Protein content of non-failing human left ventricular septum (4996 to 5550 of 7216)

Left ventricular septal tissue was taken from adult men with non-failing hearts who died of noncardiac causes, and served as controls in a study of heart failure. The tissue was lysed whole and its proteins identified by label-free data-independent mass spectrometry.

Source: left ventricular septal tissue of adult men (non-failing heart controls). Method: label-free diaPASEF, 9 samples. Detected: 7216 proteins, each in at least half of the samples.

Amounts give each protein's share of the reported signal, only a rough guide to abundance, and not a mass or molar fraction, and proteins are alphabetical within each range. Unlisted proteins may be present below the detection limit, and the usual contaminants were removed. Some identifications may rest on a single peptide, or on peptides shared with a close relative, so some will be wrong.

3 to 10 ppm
symbol,protein_name
AAAS,Aladin
AAGAB,Alpha- and gamma-adaptin-binding protein p34
ABCC5,ATP-binding cassette sub-family C member 5
ABCC9,ATP-binding cassette sub-family C member 9
ABTB2,Ankyrin repeat and BTB/POZ domain-containing protein 2
ACACA,Acetyl-CoA carboxylase 1
ACKR1,Atypical chemokine receptor 1
ACVR1,Activin receptor type-1
ADAM17,Disintegrin and metalloproteinase domain-containing protein 17
ADAP1,Arf-GAP with dual PH domain-containing protein 1
ADGRE5,Adhesion G protein-coupled receptor E5
ADGRL4,Adhesion G protein-coupled receptor L4
ADNP,Activity-dependent neuroprotector homeobox protein
ADPGK,ADP-dependent glucokinase
AFG2A,ATPase family gene 2 protein homolog A
AGBL3,Cytosolic carboxypeptidase 3
AIF1,Allograft inflammatory factor 1
AJUBA,LIM domain-containing protein ajuba
AKAP8,A-kinase anchor protein 8
ALG9,"Alpha-1,2-mannosyltransferase ALG9"
ALKBH4,Alpha-ketoglutarate-dependent dioxygenase alkB homolog 4
ALKBH5,RNA demethylase ALKBH5
ALPL,"Alkaline phosphatase, tissue-nonspecific isozyme"
ALS2,Alsin
AMPD2,AMP deaminase 2
AMZ2,Archaemetzincin-2
ANGEL2,Protein angel homolog 2
ANKLE2,Ankyrin repeat and LEM domain-containing protein 2
AP3M2,AP-3 complex subunit mu-2
ARAP1,"Arf-GAP with Rho-GAP domain, ANK repeat and PH domain-containing protein 1"
ARHGAP27,Rho GTPase-activating protein 27
ARHGEF1,Rho guanine nucleotide exchange factor 1
ARHGEF11,Rho guanine nucleotide exchange factor 11
ARHGEF37,Rho guanine nucleotide exchange factor 37
ARID1A,AT-rich interactive domain-containing protein 1A
ARL5A,ADP-ribosylation factor-like protein 5A
ARL6IP4,ADP-ribosylation factor-like protein 6-interacting protein 4
ASB3,Ankyrin repeat and SOCS box protein 3
ASB8,Ankyrin repeat and SOCS box protein 8
ASCC1,Activating signal cointegrator 1 complex subunit 1
ATG12,Ubiquitin-like protein ATG12
ATG2B,Autophagy-related protein 2 homolog B
ATP6AP2,Renin receptor
ATP6V1F,V-type proton ATPase subunit F
ATRIP,ATR-interacting protein
AXIN2,Axin-2
AZU1,Azurocidin
BBLN,Bublin coiled-coil protein
BCCIP,BRCA2 and CDKN1A-interacting protein
BET1,BET1 homolog
BLOC1S5,Biogenesis of lysosome-related organelles complex 1 subunit 5
BMPR2,Bone morphogenetic protein receptor type-2
BNIP2,BCL2/adenovirus E1B 19 kDa protein-interacting protein 2
BORCS6,BLOC-1-related complex subunit 6
BRD4,Bromodomain-containing protein 4
BRI3BP,BRI3-binding protein
BSDC1,BSD domain-containing protein 1
BTF3L4,Transcription factor BTF3 homolog 4
BTN3A3,Butyrophilin subfamily 3 member A3
C19orf25,UPF0449 protein C19orf25
C19orf47,Uncharacterized protein C19orf47
C1orf122,Uncharacterized protein C1orf122
C1orf21,Uncharacterized protein C1orf21
C2CD5,C2 domain-containing protein 5
C2orf49,Ashwin
C2orf69,Mitochondrial protein C2orf69
C3orf33,Protein C3orf33
C9orf78,Splicing factor C9orf78
CACNA1D,Voltage-dependent L-type calcium channel subunit alpha-1D
CAD,Multifunctional protein CAD
CADPS2,Calcium-dependent secretion activator 2
CALB2,Calretinin
CALCOCO2,Calcium-binding and coiled-coil domain-containing protein 2
CAPG,Macrophage-capping protein
CAPN5,Calpain-5
CARD9,Caspase recruitment domain-containing protein 9
CAV3,Caveolin-3
CBLB,E3 ubiquitin-protein ligase CBL-B
CC2D1B,Coiled-coil and C2 domain-containing protein 1B
CCDC12,Coiled-coil domain-containing protein 12
CCND1,G1/S-specific cyclin-D1
CCSER2,Serine-rich coiled-coil domain-containing protein 2
CD248,Endosialin
CD276,CD276 antigen
CDC16,Cell division cycle protein 16 homolog
CDH19,Cadherin-19
CDK2,Cyclin-dependent kinase 2
CDKN1B,Cyclin-dependent kinase inhibitor 1B
CDNF,Cerebral dopamine neurotrophic factor
CDR2L,Cerebellar degeneration-related protein 2-like
CENPF,Centromere protein F
CERS2,Ceramide synthase 2
CERS6,Ceramide synthase 6
CETN2,Centrin-2
CFD,Complement factor D
CFP,Properdin
CGNL1,Cingulin-like protein 1
CHI3L1,Chitinase-3-like protein 1
CHL1,Neural cell adhesion molecule L1-like protein
CHLSN,Protein cholesin
CHTOP,Chromatin target of PRMT1 protein
CLCN6,H(+)/Cl(-) exchange transporter 6
CLDND1,Claudin domain-containing protein 1
CLIC3,Chloride intracellular channel protein 3
CLIP2,CAP-Gly domain-containing linker protein 2
CLN5,Bis(monoacylglycero)phosphate synthase CLN5
CLN8,Protein CLN8
CNOT11,CCR4-NOT transcription complex subunit 11
CNOT7,CCR4-NOT transcription complex subunit 7
COG1,Conserved oligomeric Golgi complex subunit 1
COG5,Conserved oligomeric Golgi complex subunit 5
COG7,Conserved oligomeric Golgi complex subunit 7
COPRS,Coordinator of PRMT5 and differentiation stimulator
CORO2B,Coronin-2B
CORO7,Coronin-7
CPNE2,Copine-2
CPSF1,Cleavage and polyadenylation specificity factor subunit 1
CPSF2,Cleavage and polyadenylation specificity factor subunit 2
CREG1,Protein CREG1
CRELD2,Protein disulfide isomerase CRELD2
CRIP3,Cysteine-rich protein 3
CSTF3,Cleavage stimulation factor subunit 3
CTCF,Transcriptional repressor CTCF
CTDSP1,Carboxy-terminal domain RNA polymerase II polypeptide A small phosphatase 1
CTNNAL1,Alpha-catulin
CTSS,Cathepsin S
CWC15,Spliceosome-associated protein CWC15 homolog
CYLD,Ubiquitin carboxyl-terminal hydrolase CYLD
CYRIA,CYFIP-related Rac1 interactor A
DAND5,DAN domain family member 5
DAPK2,Death-associated protein kinase 2
DBN1,Drebrin
DCTD,Deoxycytidylate deaminase
DDA1,DET1- and DDB1-associated protein 1
DEPTOR,DEP domain-containing mTOR-interacting protein
DHCR24,Delta(24)-sterol reductase
DIMT1,Dimethyladenosine transferase
DMXL1,DmX-like protein 1
DNAJC1,DnaJ homolog subfamily C member 1
DNAJC16,DnaJ homolog subfamily C member 16
DNM1,Dynamin-1
DOC2A,Double C2-like domain-containing protein alpha
DOCK7,Dedicator of cytokinesis protein 7
DPF2,Zinc finger protein ubi-d4
DPP4,Dipeptidyl peptidase 4
DRAP1,Dr1-associated corepressor
DUSP26,Dual specificity protein phosphatase 26
DYM,Dymeclin
ECE1,Endothelin-converting enzyme 1
EIF2AK4,eIF-2-alpha kinase GCN2
EIF4EBP2,Eukaryotic translation initiation factor 4E-binding protein 2
EPB41L1,Band 4.1-like protein 1
ERBIN,Erbin
ERG,Transcriptional regulator ERG
ERO1B,ERO1-like protein beta
EXD2,Exonuclease 3'-5' domain-containing protein 2
EXOSC3,Exosome complex component RRP40
EXOSC6,Exosome complex component MTR3
EXT2,Exostosin-2
EXTL3,Exostosin-like 3
F10,Coagulation factor X
F8,Coagulation factor VIII
FADS3,Fatty acid desaturase 3
FAM118B,Protein FAM118B
FAM120B,Constitutive coactivator of peroxisome proliferator-activated receptor gamma
FAM241B,Protein FAM241B
FBXO21,F-box only protein 21
FBXW11,F-box/WD repeat-containing protein 11
FCN3,Ficolin-3
FER,Tyrosine-protein kinase Fer
FEZ2,Fasciculation and elongation protein zeta-2
FGF1,Fibroblast growth factor 1
FHIP2A,FHF complex subunit HOOK interacting protein 2A
FHL5,Four and a half LIM domains protein 5
FIBP,Acidic fibroblast growth factor intracellular-binding protein
FIG4,Polyphosphoinositide phosphatase
FIP1L1,Pre-mRNA 3'-end-processing factor FIP1
FKBP15,FK506-binding protein 15
FMOD,Fibromodulin
FMR1,Fragile X messenger ribonucleoprotein 1
FOLR2,Folate receptor beta
FOXK1,Forkhead box protein K1
FRG1,Protein FRG1
FUCA2,Plasma alpha-L-fucosidase
GAB1,GRB2-associated-binding protein 1
GABPA,GA-binding protein alpha chain
GALC,Galactocerebrosidase
GALE,UDP-glucose 4-epimerase
GATAD2B,Transcriptional repressor p66-beta
GATB,"Glutamyl-tRNA(Gln) amidotransferase subunit B, mitochondrial"
GBP2,Guanylate-binding protein 2
GCC1,GRIP and coiled-coil domain-containing protein 1
GGA3,ADP-ribosylation factor-binding protein GGA3
GIPC3,PDZ domain-containing protein GIPC3
GKAP1,G kinase-anchoring protein 1
GLTP,Glycolipid transfer protein
GOLGA5,Golgin subfamily A member 5
GON7,EKC/KEOPS complex subunit GON7
GORAB,RAB6-interacting golgin
GORASP1,Golgi reassembly-stacking protein 1
GPCPD1,Glycerophosphocholine phosphodiesterase GPCPD1
GPLD1,Phosphatidylinositol-glycan-specific phospholipase D
GRWD1,Glutamate-rich WD repeat-containing protein 1
GTF2F1,General transcription factor IIF subunit 1
GTPBP6,Putative GTP-binding protein 6
H1-1,Histone H1.1
HACL1,2-hydroxyacyl-CoA lyase 1
HAPLN1,Hyaluronan and proteoglycan link protein 1
HDAC4,Histone deacetylase 4
HEATR5A,HEAT repeat-containing protein 5A
HECA,Headcase protein homolog
HELZ,Probable helicase with zinc finger domain
HLA-DPB1,"HLA class II histocompatibility antigen, DP beta 1 chain"
HLA-F,"HLA class I histocompatibility antigen, alpha chain F"
HMGN3,High mobility group nucleosome-binding domain-containing protein 3
HPF1,Histone PARylation factor 1
HPS5,BLOC-2 complex member HPS5
HSF1,Heat shock factor protein 1
IFNGR1,Interferon gamma receptor 1
IGF2,Insulin-like growth factor 2
IGHV3-13,Immunoglobulin heavy variable 3-13
IGHV4-28,Immunoglobulin heavy variable 4-28
IGKV1-27,Immunoglobulin kappa variable 1-27
IGKV2-30,Immunoglobulin kappa variable 2-30
IGLV4-60,Immunoglobulin lambda variable 4-60
IGLV5-45,Immunoglobulin lambda variable 5-45
IGSF1,Immunoglobulin superfamily member 1
IMP3,U3 small nucleolar ribonucleoprotein protein IMP3
INPP4A,Inositol polyphosphate-4-phosphatase type I A
INPP5J,"Phosphatidylinositol 4,5-bisphosphate 5-phosphatase A"
IRF2BP1,Interferon regulatory factor 2-binding protein 1
ITFG1,T-cell immunomodulatory protein
ITGA3,Integrin alpha-3
ITGA9,Integrin alpha-9
ITGB2,Integrin beta-2
ITLN1,Intelectin-1
ITPKA,Inositol-trisphosphate 3-kinase A
ITPRIP,"Inositol 1,4,5-trisphosphate receptor-interacting protein"
JOSD2,Josephin-2
KALRN,Kalirin
KCNAB2,Voltage-gated potassium channel subunit beta-2
KHNYN,Protein KHNYN
KIAA2013,Uncharacterized protein KIAA2013
KIF2A,Kinesin-like protein KIF2A
KIF3A,Kinesin-like protein KIF3A
KRT18,"Keratin, type I cytoskeletal 18"
KRT19,"Keratin, type I cytoskeletal 19"
L1CAM,Neural cell adhesion molecule L1
LARP6,La-related protein 6
LBR,Delta(14)-sterol reductase LBR
LGALSL,Galectin-related protein
LLGL1,Lethal(2) giant larvae protein homolog 1
LPAR1,Lysophosphatidic acid receptor 1
LPIN3,Phosphatidate phosphatase LPIN3
LRIG1,Leucine-rich repeats and immunoglobulin-like domains protein 1
LRRC17,Leucine-rich repeat-containing protein 17
LRRC8C,Volume-regulated anion channel subunit LRRC8C
LSG1,Large subunit GTPase 1 homolog
MAD1L1,Mitotic spindle assembly checkpoint protein MAD1
MALSU1,Mitochondrial assembly of ribosomal large subunit protein 1
MAN2B2,Epididymis-specific alpha-mannosidase
MAP4K5,Mitogen-activated protein kinase kinase kinase kinase 5
MARCHF6,E3 ubiquitin-protein ligase MARCHF6
MARCKSL1,MARCKS-related protein
MAST4,Microtubule-associated serine/threonine-protein kinase 4
MBNL2,Muscleblind-like protein 2
MCM5,DNA replication licensing factor MCM5
MCMBP,Mini-chromosome maintenance complex-binding protein
MED22,Mediator of RNA polymerase II transcription subunit 22
MEF2D,Myocyte-specific enhancer factor 2D
MELTF,Melanotransferrin
METTL9,Protein-L-histidine N-pros-methyltransferase
MGME1,Mitochondrial genome maintenance exonuclease 1
MICU1,"Calcium uptake protein 1, mitochondrial"
MIEF1,Mitochondrial dynamics protein MIEF1
MIF4GD,MIF4G domain-containing protein
MIGA2,Mitoguardin 2
MINPP1,Multiple inositol polyphosphate phosphatase 1
MMP2,72 kDa type IV collagenase
MRPL32,Large ribosomal subunit protein bL32m
MRPS16,Small ribosomal subunit protein bS16m
MT1E,Metallothionein-1E
MTERF2,"Transcription termination factor 2, mitochondrial"
MTHFD1L,"Monofunctional C1-tetrahydrofolate synthase, mitochondrial"
MTMR12,Myotubularin-related protein 12
MTSS2,Protein MTSS 2
MTTP,Microsomal triglyceride transfer protein large subunit
MX2,Interferon-induced GTP-binding protein Mx2
MYCBP2,E3 ubiquitin-protein ligase MYCBP2
NADSYN1,Glutamine-dependent NAD(+) synthetase
NANP,N-acylneuraminate-9-phosphatase
NAV1,Neuron navigator 1
NCF4,Neutrophil cytosol factor 4
NCK2,Cytoplasmic protein NCK2
NDC1,Nucleoporin NDC1
NELFA,Negative elongation factor A
NEU1,Sialidase-1
NF1,Neurofibromin
NFYB,Nuclear transcription factor Y subunit beta
NHLRC3,NHL repeat-containing protein 3
NHP2,H/ACA ribonucleoprotein complex subunit 2
NOL9,Polynucleotide 5'-hydroxyl-kinase NOL9
NOVA2,RNA-binding protein Nova-2
NPC1,NPC intracellular cholesterol transporter 1
NPY,Pro-neuropeptide Y
NR2C2AP,Nuclear receptor 2C2-associated protein
NT5DC3,5'-nucleotidase domain-containing protein 3
NUB1,NEDD8 ultimate buster 1
NUDT8,Mitochondrial coenzyme A diphosphatase NUDT8
NUP188,Nucleoporin NUP188
NUP37,Nucleoporin Nup37
OARD1,ADP-ribose glycohydrolase OARD1
OAS2,2'-5'-oligoadenylate synthase 2
OCRL,Inositol polyphosphate 5-phosphatase OCRL
OGFOD2,2-oxoglutarate and iron-dependent oxygenase domain-containing protein 2
ORC4,Origin recognition complex subunit 4
OSBPL11,Oxysterol-binding protein-related protein 11
OSGEP,tRNA N6-adenosine threonylcarbamoyltransferase
OSTM1,Osteopetrosis-associated transmembrane protein 1
OTUD4,OTU domain-containing protein 4
P4HA2,Prolyl 4-hydroxylase subunit alpha-2
PAAF1,Proteasomal ATPase-associated factor 1
PAFAH2,"Platelet-activating factor acetylhydrolase 2, cytoplasmic"
PAK4,Serine/threonine-protein kinase PAK 4
PAMR1,Inactive serine protease PAMR1
PAPOLA,Poly(A) polymerase alpha
PARN,Poly(A)-specific ribonuclease PARN
PARP14,Protein mono-ADP-ribosyltransferase PARP14
PATL1,Protein PAT1 homolog 1
PBLD,Phenazine biosynthesis-like domain-containing protein
PCMTD1,Protein-L-isoaspartate O-methyltransferase domain-containing protein 1
PDCL,Phosducin-like protein
PDE2A,"cGMP-dependent 3',5'-cyclic phosphodiesterase"
PDS5A,Sister chromatid cohesion protein PDS5 homolog A
PDS5B,Sister chromatid cohesion protein PDS5 homolog B
PEF1,Peflin
PEX3,Peroxisomal biogenesis factor 3
PEX7,Peroxisomal targeting signal 2 receptor
PGM2L1,"Glucose 1,6-bisphosphate synthase"
PHAF1,Phagosome assembly factor 1
PHF1,PHD finger protein 1
PHF10,PHD finger protein 10
PHF6,PHD finger protein 6
PIGO,"GPI ethanolamine phosphate transferase 3, catalytic subunit"
PIK3CB,"Phosphatidylinositol 4,5-bisphosphate 3-kinase catalytic subunit beta isoform"
PIK3R4,Phosphoinositide 3-kinase regulatory subunit 4
PIP4P1,"Type 1 phosphatidylinositol 4,5-bisphosphate 4-phosphatase"
PIP5K1C,Phosphatidylinositol 4-phosphate 5-kinase type-1 gamma
PKHD1,Fibrocystin
PLA2G12A,Group XIIA secretory phospholipase A2
PLEK,Pleckstrin
PLEKHM2,Pleckstrin homology domain-containing family M member 2
PLRG1,Pleiotropic regulator 1
PLS1,Plastin-1
PLSCR1,Phospholipid scramblase 1
PLSCR3,Phospholipid scramblase 3
PNMT,Phenylethanolamine N-methyltransferase
PNN,Pinin
POLR1C,DNA-directed RNA polymerases I and III subunit RPAC1
POLR2A,DNA-directed RNA polymerase II subunit RPB1
POLR2G,DNA-directed RNA polymerase II subunit RPB7
POLR2L,"DNA-directed RNA polymerases I, II, and III subunit RPABC5"
PPP1R18,Phostensin
PPP1R9A,Neurabin-1
PPP4R1,Serine/threonine-protein phosphatase 4 regulatory subunit 1
PQBP1,Polyglutamine-binding protein 1
PREX1,"Phosphatidylinositol 3,4,5-trisphosphate-dependent Rac exchanger 1 protein"
PRKAR1B,cAMP-dependent protein kinase type I-beta regulatory subunit
PRORP,Mitochondrial ribonuclease P catalytic subunit
PRPF38A,Pre-mRNA-splicing factor 38A
PRPF4,U4/U6 small nuclear ribonucleoprotein Prp4
PRR33,Proline-rich protein 33
PRRC2A,Protein PRRC2A
PRRX1,Paired mesoderm homeobox protein 1
PRTFDC1,Phosphoribosyltransferase domain-containing protein 1
PRTN3,Myeloblastin
PRXL2B,Prostamide/prostaglandin F synthase
PSIP1,PC4 and SFRS1-interacting protein
PSMB10,Proteasome subunit beta type-10
PSME4,Proteasome activator complex subunit 4
PTBP3,Polypyrimidine tract-binding protein 3
PTGES3L,Putative protein PTGES3L
PTP4A2,Protein tyrosine phosphatase type IVA 2
PTP4A3,Protein tyrosine phosphatase type IVA 3
PYCARD,Apoptosis-associated speck-like protein containing a CARD
RAB27A,Ras-related protein Rab-27A
RAB27B,Ras-related protein Rab-27B
RAB29,Ras-related protein Rab-7L1
RAB30,Ras-related protein Rab-30
RAB8A,Ras-related protein Rab-8A
RAB8B,Ras-related protein Rab-8B
RABGEF1,Rab5 GDP/GTP exchange factor
RALGAPA1,Ral GTPase-activating protein subunit alpha-1
RALGAPA2,Ral GTPase-activating protein subunit alpha-2
RAP1GAP2,Rap1 GTPase-activating protein 2
RAP2A,Ras-related protein Rap-2a
RAPGEF2,Rap guanine nucleotide exchange factor 2
RAPGEF3,Rap guanine nucleotide exchange factor 3
RARRES2,Retinoic acid receptor responder protein 2
RASAL2,Ras GTPase-activating protein nGAP
RBM23,Probable RNA-binding protein 23
RBM26,RNA-binding protein 26
RBM28,RNA-binding protein 28
RBMS1,"RNA-binding motif, single-stranded-interacting protein 1"
RBMXL1,"RNA binding motif protein, X-linked-like-1"
RCHY1,RING finger and CHY zinc finger domain-containing protein 1
RCN2,Reticulocalbin-2
RETREG3,Reticulophagy regulator 3
RIC8A,Chaperone Ric-8A
RIC8B,Chaperone Ric-8B
RICTOR,Rapamycin-insensitive companion of mTOR
RINT1,RAD50-interacting protein 1
RIOK3,Serine/threonine-protein kinase RIO3
RIPK1,Receptor-interacting serine/threonine-protein kinase 1
RMC1,Regulator of MON1-CCZ1 complex
RNASE1,Ribonuclease pancreatic
RNASE6,Ribonuclease K6
RNF185,E3 ubiquitin-protein ligase RNF185
RNF213,E3 ubiquitin-protein ligase RNF213
RNF214,RING finger protein 214
ROR1,Inactive tyrosine-protein kinase transmembrane receptor ROR1
RPF2,Ribosome production factor 2 homolog
RPS6KB2,Ribosomal protein S6 kinase beta-2
RSRC2,Arginine/serine-rich coiled-coil protein 2
RTF1,RNA polymerase-associated protein RTF1 homolog
S100A8,Protein S100-A8
S1PR1,Sphingosine 1-phosphate receptor 1
SAMD4A,Protein Smaug homolog 1
SARAF,Store-operated calcium entry-associated regulatory factor
SBF2,Myotubularin-related protein 13
SCAPER,S phase cyclin A-associated protein in the endoplasmic reticulum
SCN11A,Sodium channel protein type 11 subunit alpha
SDHAF1,"Succinate dehydrogenase assembly factor 1, mitochondrial"
SEC22A,Vesicle-trafficking protein SEC22a
SEPSECS,O-phosphoseryl-tRNA(Sec) selenium transferase
SERAC1,Protein SERAC1
SERF2,Small EDRK-rich factor 2
SERINC3,Serine incorporator 3
SERPINA10,Protein Z-dependent protease inhibitor
SETD9,SET domain-containing protein 9
SF3B4,Splicing factor 3B subunit 4
SH2B1,SH2B adapter protein 1
SHLD2,Shieldin complex subunit 2
SHROOM3,Protein Shroom3
SLC12A5,Solute carrier family 12 member 5
SLC12A9,Solute carrier family 12 member 9
SLC25A22,Mitochondrial glutamate carrier 1
SLC25A36,Solute carrier family 25 member 36
SLC27A3,Long-chain fatty acid transport protein 3
SLC2A13,Proton myo-inositol cotransporter
SLC35F6,Solute carrier family 35 member F6
SLC38A10,Solute carrier family 38 member 10
SLC38A7,Sodium-coupled neutral amino acid transporter 7
SLC44A1,Choline transporter-like protein 1
SLC4A2,Anion exchange protein 2
SLC5A1,Sodium/glucose cotransporter 1
SLC66A3,Solute carrier family 66 member 3
SLC7A6OS,Probable RNA polymerase II nuclear localization protein SLC7A6OS
SLC9A1,Sodium/hydrogen exchanger 1
SMAD1,Mothers against decapentaplegic homolog 1
SMARCA5,SWI/SNF-related matrix-associated actin-dependent regulator of chromatin subfamily A member 5
SMARCD3,SWI/SNF-related matrix-associated actin-dependent regulator of chromatin subfamily D member 3
SMN1,Survival motor neuron protein
SMPD4,Sphingomyelin phosphodiesterase 4
SMYD3,Histone-lysine N-methyltransferase SMYD3
SNRPA,U1 small nuclear ribonucleoprotein A
SNX24,Sorting nexin-24
SPECC1L,Cytospin-A
SPTLC1,Serine palmitoyltransferase 1
SRCIN1,SRC kinase signaling inhibitor 1
SRGAP2/SRGAP2C/SRGAP2B,SLIT-ROBO Rho GTPase-activating protein 2
SRSF11,Serine/arginine-rich splicing factor 11
SRSF5,Serine/arginine-rich splicing factor 5
SRXN1,Sulfiredoxin-1
ST7,Suppressor of tumorigenicity 7 protein
STARD13,StAR-related lipid transfer protein 13
STAT6,Signal transducer and activator of transcription 6
STK26,Serine/threonine-protein kinase 26
STK3,Serine/threonine-protein kinase 3
STRN4,Striatin-4
STX16,Syntaxin-16
SYMPK,Symplekin
SYNJ1,Synaptojanin-1
SYNRG,Synergin gamma
TBC1D10B,TBC1 domain family member 10B
TBC1D7,TBC1 domain family member 7
TBL1XR1,F-box-like/WD repeat-containing protein TBL1XR1
TBX20,T-box transcription factor TBX20
TBXAS1,Thromboxane-A synthase
TCEAL1,Transcription elongation factor A protein-like 1
TDRD9,ATP-dependent RNA helicase TDRD9
TDRKH,Tudor and KH domain-containing protein
TECPR2,Tectonin beta-propeller repeat-containing protein 2
TFEB,Transcription factor EB
THOC1,THO complex subunit 1
THOC2,THO complex subunit 2
THY1,Thy-1 membrane glycoprotein
TIMM17A,Mitochondrial import inner membrane translocase subunit Tim17-A
TIMP2,Metalloproteinase inhibitor 2
TLE5,TLE family member 5
TMBIM6,Bax inhibitor 1
TMED5,Transmembrane emp24 domain-containing protein 5
TMEM135,Transmembrane protein 135
TMEM14DP/TMEM14B,Transmembrane protein 14DP
TMEM214,Transmembrane protein 214
TMEM50A,Transmembrane protein 50A
TMEM63B,Mechanosensitive cation channel TMEM63B
TNRC6B,Trinucleotide repeat-containing gene 6B protein
TOP3B,DNA topoisomerase 3-beta-1
TOR4A,Torsin-4A
TP53BP1,TP53-binding protein 1
TPBG,Trophoblast glycoprotein
TPRKB,EKC/KEOPS complex subunit TPRKB
TRAF5,TNF receptor-associated factor 5
TRAFD1,TRAF-type zinc finger domain-containing protein 1
TRIAP1,TP53-regulated inhibitor of apoptosis 1
TRIM26,Tripartite motif-containing protein 26
TRIM5,Tripartite motif-containing protein 5
TRMT1L,tRNA (guanine(27)-N(2))-dimethyltransferase
TRMT2B,tRNA (uracil-5-)-methyltransferase homolog B
TSC2,Tuberin
TSPAN13,Tetraspanin-13
TSPYL1,Testis-specific Y-encoded-like protein 1
TTC5,Tetratricopeptide repeat protein 5
TTL,Tubulin--tyrosine ligase
TUB,Tubby protein homolog
TUBG2,Tubulin gamma-2 chain
UBE3B,Ubiquitin-protein ligase E3B
UPF2,Regulator of nonsense transcripts 2
USP2,Ubiquitin carboxyl-terminal hydrolase 2
USP46,Ubiquitin carboxyl-terminal hydrolase 46
VAMP8,Vesicle-associated membrane protein 8
VASN,Vasorin
VCPIP1,Deubiquitinating protein VCPIP1
VEZT,Vezatin
VIPAS39,Spermatogenesis-defective protein 39 homolog
VPS37B,Vacuolar protein sorting-associated protein 37B
VPS8,Vacuolar protein sorting-associated protein 8 homolog
WASH6P,WAS protein family homolog 6
WDR18,WD repeat-containing protein 18
WDR41,WD repeat-containing protein 41
WDSUB1,"WD repeat, SAM and U-box domain-containing protein 1"
WIPF1,WAS/WASL-interacting protein family member 1
WLS,Protein wntless homolog
XIAP,E3 ubiquitin-protein ligase XIAP
XRCC4,DNA repair protein XRCC4
XRN1,5'-3' exoribonuclease 1
YIF1A,Protein YIF1A
YIPF3,Protein YIPF3
YRDC,Threonylcarbamoyl-AMP synthase
ZC3H7B,Zinc finger CCCH domain-containing protein 7B
ZFYVE26,Zinc finger FYVE domain-containing protein 26
ZNF462,Zinc finger protein 462
ZNG1F/ZNG1C/ZNG1E,Zinc-regulated GTPase metalloprotein activator 1F
ZNRF2,E3 ubiquitin-protein ligase ZNRF2